**CHD1 (Chromodomain-helicase-DNA-binding protein 1), Gallus gallus**

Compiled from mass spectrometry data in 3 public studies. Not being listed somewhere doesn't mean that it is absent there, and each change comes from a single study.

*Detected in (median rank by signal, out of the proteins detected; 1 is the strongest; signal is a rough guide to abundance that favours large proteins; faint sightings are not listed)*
- DT40 cells — #3400 of 5100 (2 studies, 2800 to 4000)
- midbrain — #3800 of 5800 (1 study)

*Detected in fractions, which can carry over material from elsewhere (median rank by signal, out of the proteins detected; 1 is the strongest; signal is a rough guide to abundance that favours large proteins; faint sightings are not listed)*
- DT40 cells, chromatin — #1200 of 4200 (1 study)